# VIT_15s0048g00420, arginase, Vitis vinifera [D7U7W7]

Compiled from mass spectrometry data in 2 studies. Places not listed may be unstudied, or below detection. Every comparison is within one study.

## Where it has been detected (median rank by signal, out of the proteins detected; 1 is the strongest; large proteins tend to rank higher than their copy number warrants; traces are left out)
- berry skin (Vitis vinifera with Vitis labrusca)  no. 320 of 820 (1 study)
- berry skin  no. 380 of 1000 (1 study)
- leaf petiole (Vitis vinifera with Grapevine red blotch virus)  no. 850 of 4000 (1 study)
- berry skin (Vitis vinifera with Vitis berlandieri with Vitis riparia)  no. 520 of 1000 (1 study)
- leaf petiole  no. 1100 of 3900 (1 study)
- leaf (Vitis vinifera with Grapevine red blotch virus)  no. 1200 of 3000 (1 study)
- leaf  no. 1400 of 2900 (1 study)